## CFBP1 – Fructose-1,6-bisphosphatase 1, chloroplastic, Arabidopsis thaliana

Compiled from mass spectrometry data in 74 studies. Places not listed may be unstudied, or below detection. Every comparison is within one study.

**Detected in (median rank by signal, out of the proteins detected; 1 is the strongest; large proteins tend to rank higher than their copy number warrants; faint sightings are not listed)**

- rosette — rank 84 of 2500 (5 studies, 24 to 290)
- leaf epidermis (Arabidopsis thaliana with Fusarium graminearum) — rank 100 of 3600 (1 study)
- shoot — rank 120 of 4100 (6 studies, 68 to 390)
- leaf epidermis — rank 110 of 3700 (1 study)
- leaf — rank 99 of 2100 (17 studies, middle half 68 to 200)
- seedling (Arabidopsis thaliana with Actinacidiphila cocklensis) — rank 150 of 2400 (1 study)
- seedling — rank 200 of 3800 (19 studies, middle half 120 to 320)
- seedling (Arabidopsis thaliana with Actinacidiphila bryophytorum) — rank 170 of 2400 (1 study)
- whole plant — rank 300 of 4600 (5 studies, 79 to 400)
- mature pollen — rank 980 of 3700 (1 study)
- cell suspension culture — rank 1100 of 4800 (1 study)
- seed — rank 700 of 1400 (3 studies, 500 to 1400)
- cultured cells — rank 1400 of 3100 (2 studies, 900 to 1800)
- root — rank 2200 of 4700 (2 studies, 1100 to 3300)

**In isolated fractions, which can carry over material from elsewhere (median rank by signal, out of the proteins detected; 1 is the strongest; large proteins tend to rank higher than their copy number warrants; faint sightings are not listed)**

- leaf, soluble fraction — rank 38 of 2000 (2 studies, 25 to 52)
- leaf, apoplastic fluid — rank 45 of 1300 (1 study)
- leaf apoplast, apoplastic fluid (Arabidopsis thaliana with Albugo laibachii) — rank 66 of 2000 (1 study)
- leaf apoplast, apoplastic fluid — rank 80 of 1400 (2 studies, 36 to 120)
- leaf apoplast, apoplastic fluid (Arabidopsis thaliana with Albugo candida) — rank 130 of 2000 (1 study)
- leaf, chloroplasts — rank 140 of 1400 (1 study)
- shoot, thylakoids — rank 270 of 2600 (1 study)
- leaf, membranes — rank 240 of 2000 (2 studies, 230 to 250)
- cotyledon, soluble fraction — rank 240 of 1800 (1 study)
- leaf, ammonium sulfate fraction — rank 220 of 1300 (1 study)
- rosette, apoplast — rank 190 of 820 (1 study)
- seed, polysomes — rank 560 of 5300 (1 study)
- leaf, cell wall — rank 430 of 2300 (1 study)
- hypocotyl, cytosol — rank 400 of 1700 (1 study)
- seed, monosomes — rank 860 of 6300 (1 study)
- cell suspension culture, soluble fraction — rank 1400 of 6000 (1 study)

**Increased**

- 72 h vs 48 h after imbibition — seeds of Arabidopsis thaliana Col-0 — 5.2× (n=3)
- 24 h white light vs 0 h (etiolated) — whole seedlings of Arabidopsis thaliana Col-0 grown 3 days in the dark — 4.6× (n=3)
- 48 h white light vs 0 h (etiolated) — whole seedlings of Arabidopsis thaliana Col-0 grown 3 days in the dark — 8.1× (n=3)
- 72 h white light vs 0 h (etiolated) — whole seedlings of Arabidopsis thaliana Col-0 grown 3 days in the dark — 12× (n=3)
- 96 h white light vs 0 h (etiolated) — whole seedlings of Arabidopsis thaliana Col-0 grown 3 days in the dark — 12× (n=3)
- light-grown vs dark-grown — Arabidopsis thaliana cell suspension cultures — 3.2× (n=4)

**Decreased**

- phosphate vs phosphate-starved — Arabidopsis thaliana suspension cell cultures — 1.5× (n=4)
- amiNAA10 knockdown vs wild type — leaves of Arabidopsis thaliana — 1.5× (n=3)
- pNHP1 line vs wild type — leaves of 28-day-old Arabidopsis thaliana plants — 1.7× (n=3)
- pNHP2 line vs wild type — leaves of 28-day-old Arabidopsis thaliana plants — 1.8× (n=3)
- imbibed (48 h) vs after-ripened seeds, monosomal fraction — seeds of Arabidopsis thaliana accession Col-0 — 2.6× (n=3)
- imbibed (48 h) vs after-ripened seeds, monosomal fraction — seeds of Arabidopsis thaliana accession Cvi-0 — 2.5× (n=3)
- gun1-101 clpc1 double mutant (20 days) vs wild type (11 days) — seedlings of Arabidopsis thaliana Col-0 — 3.4× (n=3)
- bpg2 mutant with heterozygous uS10c deletion vs wild type — 3-day-old Arabidopsis thaliana seedlings — 2.6× (n=3)
- 150 mM NaCl for 2 days vs untreated, in Col-0 — seedlings of Arabidopsis thaliana Col-0 — 1.7× (n=3)
- lincomycin vs untreated, in Col-0 — 6-day-old Arabidopsis thaliana Col-0 seedlings — 110× (n=3)
- lincomycin vs untreated, in gun1-102 mutant — 6-day-old Arabidopsis thaliana gun1-102 mutant seedlings — 78× (n=3)
- var1-1 mutant vs wild type, under cold stress at 12 °C — whole Arabidopsis thaliana plants — 2.9× (n=3)
- proUBQ10::sfGFP-MfnG (OMY-producing) vs wild type — shoots of 14-day-old Arabidopsis thaliana seedlings grown on MS Gelzan plates — 1.6× (n=3)
- nitrogen starvation vs control with nitrogen — Arabidopsis thaliana Col-0 plants — 2× (n=4)
- carbon starvation vs control with carbon, in atg5 knockout — Arabidopsis thaliana plants — 1.6× (n=4)
- nitrogen starvation vs control with nitrogen, in atg5 knockout — Arabidopsis thaliana plants — 4.2× (n=4)
- carbon starvation vs control with carbon, in atg7 knockout — Arabidopsis thaliana plants — 1.7× (n=4); this study has 3 more such comparisons

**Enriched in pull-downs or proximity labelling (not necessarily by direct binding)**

- ERC1-TurboID pull-down vs TurboID alone — streptavidin pull-downs of biotinylated proteins from Arabidopsis thaliana seedlings expressing TurboID — 4.2× (n=3)